== HSPA5 – 78 kDa glucose-regulated protein in Macaca fascicularis ==

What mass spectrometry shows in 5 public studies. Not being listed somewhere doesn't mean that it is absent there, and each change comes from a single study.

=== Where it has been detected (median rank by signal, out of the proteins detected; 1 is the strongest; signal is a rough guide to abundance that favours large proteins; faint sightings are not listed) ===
spinal cord  #140 of 5200 (1 study)
cerebral cortex  #170 of 5300 (1 study)
liver  #180 of 4300 (1 study)
sperm  #370 of 1500 (1 study)
cerebrospinal fluid  #330 of 640 (1 study)

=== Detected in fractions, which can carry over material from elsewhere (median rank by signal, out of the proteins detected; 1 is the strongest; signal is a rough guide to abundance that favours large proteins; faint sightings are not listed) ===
cerebral cortex, synaptosomes  #73 of 7900 (1 study)